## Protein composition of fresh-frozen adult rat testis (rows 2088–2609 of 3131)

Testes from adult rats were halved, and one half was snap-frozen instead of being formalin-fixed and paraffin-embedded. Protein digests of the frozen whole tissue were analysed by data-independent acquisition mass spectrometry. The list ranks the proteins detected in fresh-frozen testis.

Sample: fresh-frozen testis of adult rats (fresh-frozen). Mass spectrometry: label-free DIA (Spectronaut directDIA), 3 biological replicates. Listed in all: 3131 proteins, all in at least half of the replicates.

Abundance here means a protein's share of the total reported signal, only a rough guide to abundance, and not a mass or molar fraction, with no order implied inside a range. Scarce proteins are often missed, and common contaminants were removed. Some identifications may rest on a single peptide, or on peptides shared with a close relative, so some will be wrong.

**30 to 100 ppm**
* Abcf3 – ATP-binding cassette sub-family F member 3
* Abcg3 – Guanylate binding protein family member 6
* Abhd11 – sn-1-specific diacylglycerol lipase ABHD11
* Abhd12 – Lysophosphatidylserine lipase ABHD12
* Abhd16a – Phosphatidylserine lipase ABHD16A
* Acacb – acetyl-CoA carboxylase
* Acad8 – Isobutyryl-CoA dehydrogenase, mitochondrial
* Acadsb – Short/branched chain specific acyl-CoA dehydrogenase, mitochondrial
* Acbd3 – Golgi resident protein GCP60
* Acbd6 – Acyl-CoA-binding domain-containing protein 6
* Acot9 – Acyl-CoA thioesterase 9
* Acox1 – Acyl-coenzyme A oxidase
* Acox3 – Acyl-coenzyme A oxidase
* Acp6 – Acid phosphatase 6, lysophosphatidic
* Acsbg2 – Long-chain-fatty-acid--CoA ligase ACSBG2
* Acsl1 – Long-chain-fatty-acid--CoA ligase 1
* Acss1 – Acetyl-coenzyme A synthetase
* Actl11 – Actin-like 11
* Actrt3 – Actin-related protein T3
* Adad1 – Adenosine deaminase domain-containing protein 1
* Adam3a – ADAM metallopeptidase domain 3A
* Adam5 – Disintegrin and metalloproteinase domain-containing protein 5
* Adi1 – Acireductone dioxygenase
* Adissp – Adipose-secreted signaling protein
* Adsl – Adenylosuccinate lyase
* Agk – Acylglycerol kinase, mitochondrial
* Agpat4 – 1-acyl-sn-glycerol-3-phosphate acyltransferase delta
* Agps – Alkyldihydroxyacetonephosphate synthase, peroxisomal
* Ak7 – Adenylate kinase 7
* Akap1 – A-kinase anchor protein 1, mitochondrial
* Akt2 – non-specific serine/threonine protein kinase
* Aldh1a2 – Retinal dehydrogenase 2
* Aldh1a7 – Aldehyde dehydrogenase, cytosolic 1
* Aldh5a1 – Succinate-semialdehyde dehydrogenase, mitochondrial
* Aox1 – Aldehyde oxidase 1
* Ap1s1
* Ap1s2 – AP complex subunit sigma
* Ap3d1 – AP-3 complex subunit delta-1
* Apoa2 – Apolipoprotein A-II
* Apool
* Appl1 – Adaptor protein, phosphotyrosine interacting with PH domain and leucine zipper 1
* Appl2 – DCC-interacting protein 13-beta
* Aqp7 – Aquaporin-7
* Arfgap2 – ADP-ribosylation factor GTPase-activating protein 2
* Arfgef2 – Brefeldin A-inhibited guanine nucleotide-exchange protein 2
* Arfip1 – ADP-ribosylation factor interacting protein 1
* Arhgap1 – Rho GTPase activating protein 1
* Arih1 – RBR-type E3 ubiquitin transferase
* Arl2bp – ADP-ribosylation factor-like protein 2-binding protein
* Armc3 – Armadillo repeat containing 3
* Armc8 – Armadillo repeat-containing protein 8
* Arpc5l – Actin-related protein 2/3 complex subunit 5-like protein
* Arsa – Arylsulfatase A
* Asah1 – Acid ceramidase
* Aspscr1 – ASPSCR1 tether for SLC2A4, UBX domain containing
* Atg3 – Ubiquitin-like-conjugating enzyme ATG3
* Atp1b3 – Sodium/potassium-transporting ATPase subunit beta-3
* Atp2b1 – Calcium-transporting ATPase
* Atp2b4 – Plasma membrane calcium-transporting ATPase 4
* Atp6v0d1 – V-type proton ATPase subunit
* Atp6v1d – V-type proton ATPase subunit D
* Auh – Methylglutaconyl-CoA hydratase, mitochondrial
* Bag1 – BAG family molecular chaperone regulator 1
* Basp1 – Brain abundant, membrane attached signal protein 1
* Bin1 – Myc box-dependent-interacting protein 1
* Birc6 – Dual E2 ubiquitin-conjugating enzyme/E3 ubiquitin-protein ligase BIRC6
* Bola1 – BolA-like protein 1
* Brk1 – Protein BRICK1
* Bscl2 – Seipin
* Bst2 – Bone marrow stromal antigen 2
* C9h2orf88 – Small membrane A-kinase anchor protein
* Camk2b – calcium/calmodulin-dependent protein kinase
* Capn2 – Calpain-2 catalytic subunit
* Cars1 – Cysteine--tRNA ligase, cytoplasmic
* Cast – Calpastatin
* Cbx3 – Chromobox 3
* Cct8l2 – Chaperonin containing TCP1 subunit 8 like 2
* Cd1d – Antigen-presenting glycoprotein CD1d
* Cd81 – CD81 antigen
* Cdc37l1 – Hsp90 co-chaperone Cdc37-like 1
* Cdk18 – Cyclin-dependent kinase 18
* Celf1 – CUGBP Elav-like family member 1
* Celf2 – CUGBP Elav-like family member 2
* Ces1e – Carboxylesterase 1E
* Cfap161 – Cilia and flagella associated protein 161
* Cfb – Complement factor B
* Chd4 – Chromodomain helicase DNA binding protein 4
* Cherp – Calcium homeostasis endoplasmic reticulum protein
* Chmp5 – Charged multivesicular body protein 5
* Cimap1a – Ciliary microtubule associated protein 1A
* Cisd3 – CDGSH iron sulfur domain 3
* Ckap4 – Cytoskeleton-associated protein 4
* Clpp – ATP-dependent Clp protease proteolytic subunit
* Clptm1l – Lipid scramblase CLPTM1L
* Cluh – Clustered mitochondria protein homolog
* Cmc1 – C-x(9)-C motif containing 1
* Cnot1 – CCR4-NOT transcription complex subunit 1
* Coa3 – Cytochrome c oxidase assembly factor 3
* Coasy – Bifunctional coenzyme A synthase
* Cog8
* Col12a1 – Collagen type XII alpha 1 chain
* Col4a5 – Collagen type IV alpha 5 chain
* Copg1 – Coatomer subunit gamma-1
* Cops7b – COP9 signalosome subunit 7B
* Coq9 – Ubiquinone biosynthesis protein COQ9, mitochondrial
* Coro1c – Coronin
* Coro7 – Coronin-7
* Cox7a2l – Cytochrome c oxidase subunit 7A2-like, mitochondrial
* Cpsf1 – Cleavage and polyadenylation specific factor 1
* Csnk1d – Casein kinase I isoform delta
* Cspp1 – Centrosome and spindle pole associated protein 1
* Cstf2 – Cleavage stimulation factor subunit 2
* Cstf2t – Cleavage stimulation factor subunit 2, tau variant
* Ctnnb1 – Catenin beta-1
* Ctsl – Procathepsin L
* Cul1 – Cullin 1
* Cul2 – Cullin 2
* Cul4b – Cullin-4B
* Cyfip2 – Cytoplasmic FMR1-interacting protein
* Dazl – Deleted in azoospermia-like
* Dcaf8 – DDB1- and CUL4-associated factor 8
* Dclk2 – Serine/threonine-protein kinase DCLK2
* Dcps – m7GpppX diphosphatase
* Dctn3 – Dynactin 3-like 1
* Dctn4 – Dynactin subunit 4
* Dctn5
* Dcun1d1 – DCN1-like protein
* Ddrgk1 – DDRGK domain-containing protein 1
* Ddx21 – Nucleolar RNA helicase 2
* Denr – Density-regulated protein
* Dera – deoxyribose-phosphate aldolase
* Dgat1 – O-acyltransferase
* Dguok – Deoxyguanosine kinase
* Dhtkd1 – 2-oxoadipate dehydrogenase complex component E1
* Dhx30 – ATP-dependent RNA helicase DHX30
* Dkc1 – H/ACA ribonucleoprotein complex subunit DKC1
* Dmac2l – ATP synthase subunit s, mitochondrial
* Dnah17 – Dynein axonemal heavy chain 17
* Dnaja3 – DnaJ homolog subfamily A member 3, mitochondrial
* Dnajb13 – DnaJ homolog subfamily B member 13
* Dpt – Dermatopontin
* Dtd1 – D-aminoacyl-tRNA deacylase
* Eci3 – Enoyl-CoA delta isomerase 2
* Ecpas – Ecm29 proteasome adaptor and scaffold
* Efcab6 – EF-hand calcium binding domain 6
* Ehd4 – EH-domain containing 4
* Eif2b4 – Translation initiation factor eIF2B subunit delta
* Emc8 – ER membrane protein complex subunit 8
* Eml1 – Echinoderm microtubule-associated protein-like 1
* Enpp5 – Ectonucleotide pyrophosphatase/phosphodiesterase family member 5
* Entpd5 – Ectonucleoside triphosphate diphosphohydrolase 5
* Ephx2 – Bifunctional epoxide hydrolase 2
* Epn1 – Epsin-1
* Epn3 – Epsin-3
* Erap1 – Endoplasmic reticulum aminopeptidase 1
* Ercc3 – General transcription and DNA repair factor IIH helicase/translocase subunit XPB
* Erlin1 – Erlin
* F11r – Junctional adhesion molecule A
* Faah – Fatty-acid amide hydrolase 1
* Fads2 – Acyl-CoA 6-desaturase
* Fahd1 – Oxaloacetate tautomerase FAHD1, mitochondrial
* Fam118a – Family with sequence similarity 118, member A
* Fam118b – Protein FAM118B
* Fam120a – Family with sequence similarity 120 member A
* Fam78a – Family with sequence similarity 78, member A
* Fam98a – Protein FAM98A
* Fbxo36 – F-box protein 36
* Fbxw5 – F-box/WD repeat-containing protein 5
* Fermt2 – FERM domain containing kindlin 2
* Fhl5 – Four and a half LIM domains protein 5
* Flii – FLII, actin remodeling protein
* Flot2 – Flotillin-2
* Fmod – Fibromodulin
* Fn3krp – protein-ribulosamine 3-kinase
* Fscn1 – Fascin
* Fsip2 – Fibrous sheath-interacting protein 2
* Fxn – Frataxin, mitochondrial
* Fxr2 – FMR1 autosomal homolog 2
* Fxyd1 – Phospholemman
* Fyco1 – FYVE and coiled-coil domain-containing protein 1
* Gaa – Lysosomal alpha-glucosidase
* Galk2 – N-acetylgalactosamine kinase
* Galnt3 – Polypeptide N-acetylgalactosaminyltransferase
* Gar1 – H/ACA ribonucleoprotein complex subunit 1
* Gas7 – Growth arrest-specific protein 7
* Gatd1 – Glutamine amidotransferase-like class 1 domain-containing protein 1
* Gatm – Glycine amidinotransferase, mitochondrial
* Gcsh – Glycine cleavage system H protein, mitochondrial
* Gde1 – Glycerophosphodiester phosphodiesterase 1
* Gdpd1 – Lysophospholipase D GDPD1
* Get4 – Sad1 and UNC84 domain containing 1
* Gfm1 – Elongation factor G, mitochondrial
* Gfpt1 – Glutamine--fructose-6-phosphate aminotransferase [isomerizing] 1
* Ggct – gamma-glutamylcyclotransferase
* Gla – Alpha-galactosidase
* Glb1 – Beta-galactosidase
* Glg1 – Golgi apparatus protein 1
* Glrx5 – Glutaredoxin-related protein 5, mitochondrial
* Gls – Glutaminase kidney isoform, mitochondrial
* GLTP – Glycolipid transfer protein
* Glyctk – Glycerate kinase
* Gna13 – Guanine nucleotide-binding protein subunit alpha-13
* Gnpat – Dihydroxyacetone phosphate acyltransferase
* Gns – N-acetylglucosamine-6-sulfatase
* Golga2 – Golgin subfamily A member 2
* Grb2 – Growth factor receptor-bound protein 2
* Gsk3b – Glycogen synthase kinase-3 beta
* Gsr – Glutathione reductase
* Gstt1 – Glutathione S-transferase theta-1
* Hbs1l – HBS1-like protein
* Hdac6 – Protein deacetylase HDAC6
* Hgs – Hepatocyte growth factor-regulated tyrosine kinase substrate
* Hibch – 3-hydroxyisobutyryl-CoA hydrolase, mitochondrial
* Hpca – Neuron-specific calcium-binding protein hippocalcin
* Hspa14 – Heat shock 70 kDa protein 14
* Hspb1 – Heat shock protein beta-1
* Hsph1 – Heat shock protein 105 kDa
* Huwe1 – E3 ubiquitin-protein ligase HUWE1
* Ift27 – Intraflagellar transport 27
* Ift80 – Intraflagellar transport protein 80 homolog
* Il4i1 – Amine oxidase
* Inpp5a – Inositol polyphosphate-5-phosphatase A
* Inpp5k – Inositol polyphosphate-5-phosphatase K
* Ipo9 – Importin 9
* Iqcn – IQ motif containing N
* Iqgap2 – IQ motif containing GTPase activating protein 2
* Isca2 – Iron-sulfur cluster assembly 2
* Iscu – Iron-sulfur cluster assembly enzyme ISCU
* Jpt2 – Jupiter microtubule associated homolog 2
* Kdsr – 3-ketodihydrosphingosine reductase
* Kiaa2013
* Kif13b – Kinesin family member 13B
* Kif27 – Kinesin-like protein KIF27
* Kifap3 – Kinesin-associated protein 3
* Klhl10 – Kelch-like protein 10
* Ktn1 – Kinectin 1
* Kyat1 – Kynurenine--oxoglutarate transaminase 1
* L2hgdh – L-2-hydroxyglutarate dehydrogenase, mitochondrial
* Lactb – Serine beta-lactamase-like protein LACTB, mitochondrial
* Lactb2 – Endoribonuclease LACTB2
* Lgmn – Legumain
* Limd2 – LIM domain-containing protein 2
* LOC100911574
* Lrp1 – Prolow-density lipoprotein receptor-related protein 1
* Lrrc34 – Leucine-rich repeat-containing protein 34
* Lrrc57 – Leucine-rich repeat-containing protein 57
* Luc7l2 – RNA-binding protein Luc7-like
* Lyar – Cell growth-regulating nucleolar protein
* Macf1 – Microtubule-actin cross-linking factor 1
* Macrod1 – ADP-ribose glycohydrolase MACROD1
* Mageb16 – Melanoma-associated antigen B16
* Map2k1 – Dual specificity mitogen-activated protein kinase kinase 1
* Mapk14 – Mitogen-activated protein kinase 14
* Marcksl1 – MARCKS-related protein
* Mat2b – Methionine adenosyltransferase 2 subunit beta
* Mcam – Cell surface glycoprotein MUC18
* Mcee – Methylmalonyl CoA epimerase
* Mcfd2 – Multiple coagulation factor deficiency protein 2 homolog
* Mcm7
* Mdc1 – Mediator of DNA damage checkpoint protein 1
* Mdp1 – Magnesium-dependent phosphatase 1
* Mecr – Enoyl-[acyl-carrier-protein] reductase, mitochondrial
* Mettl26 – Methyltransferase-like 26
* Mfge8 – Lactadherin
* Mia3 – MIA SH3 domain ER export factor 3
* Mme – Neprilysin
* Mmut – Methylmalonyl-CoA mutase, mitochondrial
* Mprip – Myosin phosphatase Rho-interacting protein
* Mroh1 – Maestro heat-like repeat family member 1
* Mrps23 – Small ribosomal subunit protein mS23
* Msrb2 – Methionine-R-sulfoxide reductase B2, mitochondrial
* Mt2 – Metallothionein-2
* Mta2 – Metastasis associated 1 family, member 2
* Mtap – S-methyl-5'-thioadenosine phosphorylase
* Mtch1 – Mitochondrial carrier homolog 1
* Mthfs – 5-formyltetrahydrofolate cyclo-ligase
* Mybbp1a – Myb-binding protein 1A
* Myl6bl1 – Myosin light chain 6B like 1
* Myo1c – Unconventional myosin-Ic
* Naga – Alpha-N-acetylgalactosaminidase
* Nampt – Nicotinamide phosphoribosyltransferase
* Ncbp1 – Nuclear cap-binding protein subunit 1
* Nckipsd – NCK interacting protein with SH3 domain
* Ndrg2 – Protein NDRG2
* Ndrg3 – Protein NDRG3
* Ndufb4 – NADH dehydrogenase [ubiquinone] 1 beta subcomplex subunit 4
* Ndufv3 – NADH dehydrogenase [ubiquinone] flavoprotein 3, mitochondrial
* Nek9 – Serine/threonine-protein kinase Nek9
* Nfatc2ip – NFATC2-interacting protein
* Nfs1 – Cysteine desulfurase
* Nfu1 – NFU1 iron-sulfur cluster scaffold homolog, mitochondrial
* Nherf1 – Na(+)/H(+) exchange regulatory cofactor NHE-RF1
* Nid2 – Nidogen-2
* Nln – Neurolysin, mitochondrial
* Nme7 – Nucleoside diphosphate kinase homolog 7
* Nop58 – Nucleolar protein 58
* Npepl1 – Aminopeptidase-like 1
* Npl – N-acetylneuraminate lyase
* Nrbp1 – Nuclear receptor binding protein 1
* Nsun2 – tRNA (cytosine(34)-C(5))-methyltransferase
* Nudcd2 – NudC domain-containing protein 2
* Nudcd3 – NudC domain containing 3
* Nudt2 – Bis(5'-nucleosyl)-tetraphosphatase [asymmetrical]
* Nudt5 – ADP-sugar pyrophosphatase
* Nup155 – Nuclear pore complex protein Nup155
* Nxn – Nucleoredoxin
* Opa1 – Dynamin-like GTPase OPA1, mitochondrial
* Oplah – 5-oxoprolinase
* Osbpl9 – Oxysterol-binding protein
* Ostc – Oligosaccharyltransferase complex subunit OSTC
* Ostf1 – Osteoclast-stimulating factor 1
* Oxr1 – Oxidation resistance protein 1
* P21794 – Hormone-induced protein 70 kDa
* Pacs1 – Phosphofurin acidic cluster sorting protein 1
* Pacsin2 – Protein kinase C and casein kinase substrate in neurons 2 protein
* Pafah2 – Platelet-activating factor acetylhydrolase 2, cytoplasmic
* Pak1 – Serine/threonine-protein kinase PAK 1
* Pak2 – Serine/threonine-protein kinase PAK 2
* Pals2 – Protein associated with LIN7 2, MAGUK p55 family member
* Pam16 – Presequence translocase associated motor 16
* Pctp – Phosphatidylcholine transfer protein
* Pdk3
* Pdlim3 – PDZ and LIM domain protein 3
* Pdp1 – [Pyruvate dehydrogenase [acetyl-transferring]]-phosphatase 1, mitochondrial
* Pdpr – Pyruvate dehydrogenase phosphatase regulatory subunit, mitochondrial
* Pdxp – Chronophin
* Pebp4 – Phosphatidylethanolamine binding protein 4
* Pelo – Protein pelota homolog
* Pex14 – Peroxisomal membrane protein PEX14
* Pgam5 – Serine/threonine-protein phosphatase PGAM5, mitochondrial
* Pgm3 – Phosphoacetylglucosamine mutase
* Phyhipl – Phytanoyl-CoA hydroxylase-interacting protein-like
* Pih1d1 – PIH1 domain-containing protein 1
* Pip4k2c – Phosphatidylinositol 5-phosphate 4-kinase type-2 gamma
* Pir – Pirin
* Pitrm1 – Presequence protease, mitochondrial
* Pkib – cAMP-dependent protein kinase inhibitor beta
* Pkp1 – Plakophilin-1
* Plaa – Phospholipase A-2-activating protein
* Plbd2 – Putative phospholipase B-like 2
* Plpbp – Pyridoxal phosphate homeostasis protein
* Pnn – Pinin
* Poldip2 – Polymerase delta-interacting protein 2
* Polr2b – DNA-directed RNA polymerase subunit beta
* Polr2c – RNA polymerase II subunit C
* Polr2e – DNA-directed RNA polymerases I, II, and III subunit RPABC1
* Ppa2
* Ppia
* Ppif – Peptidyl-prolyl cis-trans isomerase F, mitochondrial
* Ppig – Peptidyl-prolyl cis-trans isomerase G
* Ppip5k2 – Inositol hexakisphosphate and diphosphoinositol-pentakisphosphate kinase
* Ppm1a – Protein phosphatase 1A
* Ppm1g – Protein phosphatase 1G
* Ppp1r9b – Neurabin-2
* Ppp2ca – Serine/threonine-protein phosphatase 2A catalytic subunit alpha isoform
* Ppp2r2a – Serine/threonine-protein phosphatase 2A 55 kDa regulatory subunit B alpha isoform
* Ppp2r5d – Serine/threonine-protein phosphatase 2A 56 kDa regulatory subunit
* Ppp3cc – Serine/threonine-protein phosphatase
* Ppp3r1 – Calcineurin subunit B type 1
* Ppp6r2 – Protein phosphatase 6, regulatory subunit 2
* Prcp – Lysosomal Pro-X carboxypeptidase
* Prep – Prolyl endopeptidase
* Prpf40b – Pre-mRNA-processing factor 40 homolog B
* Prps1l1 – ribose-phosphate diphosphokinase
* Prss59 – Protease, serine 59
* Prune1 – Exopolyphosphatase PRUNE1
* Psmb8 – Proteasome subunit beta type-8
* Psmb9 – Proteasome subunit beta type-9
* Ptpn1 – Tyrosine-protein phosphatase non-receptor type 1
* Ptpn11 – Tyrosine-protein phosphatase non-receptor type 11
* Pudp – Pseudouridine-5'-phosphatase
* Pxn – Paxillin
* Pycr3
* Q3KR64 – Uncharacterized protein CXorf49 homolog
* Q4KLZ4 – Uncharacterized protein C12orf60 homolog
* Q5U2Q3 – Ester hydrolase C11orf54 homolog
* Qng1 – Queuosine 5'-phosphate N-glycosylase/hydrolase
* Rab11fip1 – Rab11 family-interacting protein 1
* Rab31 – Ras-related protein Rab-31
* Rab35 – Ras-related protein Rab-35
* Rab3gap2 – RAB3 GTPase activating non-catalytic protein subunit 2
* Rab8a – Ras-related protein Rab-8A
* Rabl2 – RAB, member of RAS oncogene family like 2
* Rad23a – UV excision repair protein RAD23
* Rai14 – Ankycorbin
* Ralgps2 – Ral GEF with PH domain and SH3 binding motif 2
* Ranbp3 – RAN binding protein 3
* Rangrf – Ran guanine nucleotide release factor
* Rbm26 – RNA binding motif protein 26
* Rbp4 – Retinol-binding protein 4
* Rdh14 – Retinol dehydrogenase 14
* Relch – RAB11-binding protein RELCH
* Retsat – All-trans-retinol 13,14-reductase
* RGD1306195
* RGD1309049
* RGD1309362 – Similar to interferon-inducible GTPase
* Rhoxl – Reproductive homeobox like
* Rif1 – Replication timing regulatory factor 1
* Rmdn3 – Regulator of microtubule dynamics protein 3
* Rnaset2 – Ribonuclease T2
* Rnf123 – E3 ubiquitin-protein ligase RNF123
* Rpgr – X-linked retinitis pigmentosa GTPase regulator
* Rpl29 – Large ribosomal subunit protein eL29
* Rprd1b – Regulation of nuclear pre-mRNA domain-containing protein
* Rps6ka3 – non-specific serine/threonine protein kinase
* Rsph1 – Radial spoke head 1 homolog
* Rsph6a – Radial spoke head 6 homolog A
* Rsph9 – Radial spoke head protein 9 homolog
* Rsu1 – Ras suppressor protein 1
* RT1-Aw2 – Class I histocompatibility antigen, Non-RT1.A alpha-1 chain
* Sardh – Sarcosine dehydrogenase, mitochondrial
* Sat2 – Spermidine/spermine N1-acetyltransferase family member 2
* Saxo4 – Stabilizer of axonemal microtubules 4
* Scml2 – Scm polycomb group protein like 2
* Scpep1 – Retinoid-inducible serine carboxypeptidase
* Scyl2 – SCY1-like protein 2
* Sec23b – Protein transport protein SEC23
* Sec61a1 – Protein transport protein Sec61 subunit alpha isoform 1
* Sec63 – SEC63 homolog, protein translocation regulator
* Sephs1 – Selenide, water dikinase 1
* Septin14 – Septin 14
* Septin8 – Septin
* Serpinb9 – Serpin family B member 9
* Serpinf2 – Serpin family F member 2
* Sf1 – Splicing factor 1
* Sf3a2 – Splicing factor 3A subunit 2
* Sf3b4 – Splicing factor 3B subunit 4
* Sf3b6 – Splicing factor 3B subunit 6
* Sfnl1 – Similar to 14-3-3 protein sigma
* Sh3gl1 – Endophilin-A2
* Shroom3 – Shroom family member 3
* Siae – Sialate O-acetylesterase
* Sirt5 – NAD-dependent protein deacylase sirtuin-5, mitochondrial
* Skic3 – SKI3 subunit of superkiller complex
* Slc25a13 – Electrogenic aspartate/glutamate antiporter SLC25A13, mitochondrial
* Slc27a3 – long-chain-fatty-acid--CoA ligase
* Slc2a1 – Solute carrier family 2, facilitated glucose transporter member 1
* Slc30a1 – Proton-coupled zinc antiporter SLC30A1
* Slc4a1 – Band 3 anion transport protein
* Sltm – SAFB-like transcription modulator
* Smim26 – Small integral membrane protein 26
* Smpd5 – sphingomyelin phosphodiesterase
* Smpdl3b – Acid sphingomyelinase-like phosphodiesterase
* Snap23 – Synaptosomal-associated protein 23
* Snrpc – U1 small nuclear ribonucleoprotein C
* Sntb1 – Beta-1-syntrophin
* Sorbs1 – Sorbin and SH3 domain containing 1
* Sorbs3 – Sorbin and SH3 domain containing 3
* Spr – Sepiapterin reductase
* Sptb – Spectrin beta chain
* Src – Proto-oncogene tyrosine-protein kinase Src
* Srp14 – Signal recognition particle 14 kDa protein
* Srp19 – Signal recognition particle 19 kDa protein
* Srpk2 – non-specific serine/threonine protein kinase
* Srsf6 – Serine/arginine-rich splicing factor 6
* Ssr3 – Translocon-associated protein subunit gamma
* Ssx2ip – Afadin- and alpha-actinin-binding protein
* Stat1 – Signal transducer and activator of transcription 1
* Stk33 – Serine/threonine-protein kinase 33
* Sufu – Suppressor of fused homolog
* Suox – Sulfite oxidase, mitochondrial
* Supt16h
* Syap1 – Synapse-associated protein 1
* Tbl2 – Transducin beta-like protein 2
* Tcea1 – Transcription elongation factor A protein 1
* Tdrp – Testis development-related protein
* Tekt1 – Tektin-1
* Tekt5 – Tektin-5
* Tesmin – Tesmin
* Tex30 – Testis expressed 30
* Tgfb1i1 – Transforming growth factor beta-1-induced transcript 1 protein
* Them4 – Acyl-coenzyme A thioesterase THEM4
* Thnsl2 – Threonine synthase-like 2
* Thrap3 – Thyroid hormone receptor-associated protein 3
* Tktl2 – transketolase
* Tmco1 – Calcium load-activated calcium channel
* Tmem126a – Transmembrane protein 126A
* Tmem205 – Transmembrane protein 205
* Tmem247 – Transmembrane protein 247
* Tmf1 – TATA element modulatory factor 1
* Tmod1 – Tropomodulin-1
* Tmod3 – Tropomodulin 3
* Tmx2 – Thioredoxin-related transmembrane protein 2
* Tnik – non-specific serine/threonine protein kinase
* Tnpo2 – Transportin 2
* Tollip – Toll-interacting protein
* Tom1 – Target of myb1 membrane trafficking protein
* Tpmt – Thiopurine S-methyltransferase
* Tra2a – Transformer 2 alpha
* Traf3ip1 – TRAF3-interacting protein 1
* Trappc11 – Trafficking protein particle complex subunit 11
* Trmt1 – tRNA (guanine(26)-N(2))-dimethyltransferase
* Tsfm – Elongation factor Ts, mitochondrial
* Tsg101 – Tumor susceptibility gene 101 protein
* Tsnax – Translin-associated protein X
* Ttc12 – Tetratricopeptide repeat protein 12
* Txn2 – Thioredoxin, mitochondrial
* U2surp – U2 snRNP-associated SURP motif-containing protein
* Uba6 – Ubiquitin-like modifier-activating enzyme 6
* Ube2v2 – Ubiquitin-conjugating enzyme E2 variant 2
* Ube3a – Ubiquitin-protein ligase E3A
* Ublcp1 – Ubiquitin-like domain-containing CTD phosphatase 1
* Usp11 – Ubiquitin carboxyl-terminal hydrolase 11
* Usp8 – Ubiquitin carboxyl-terminal hydrolase 8
* Usp9x – ubiquitinyl hydrolase 1
* Usp9y – ubiquitinyl hydrolase 1
* Vezt – Vezatin
* Vps45 – Vacuolar protein sorting-associated protein 45
* Vps52 – Vacuolar protein sorting-associated protein 52 homolog
* Vsig1 – V-set and immunoglobulin domain-containing protein 1
* Wbp11 – WW domain-binding protein 11
* Wbp2 – WW domain binding protein 2
* Wdr11 – WD repeat domain 11
* Wdr37 – WD repeat-containing protein 37
* Wdr82 – WD repeat domain 82
* Xylb – Xylulose kinase
* Zc3h14 – Zinc finger CCCH domain-containing protein 14
* Zc3h15 – Zinc finger CCCH domain-containing protein 15
* Zc3h18 – Zinc finger CCCH domain-containing protein 18
* Zfp326 – DBIRD complex subunit ZNF326
* Zfp638 – Zinc finger protein 638
* Zw10 – Centromere/kinetochore protein zw10 homolog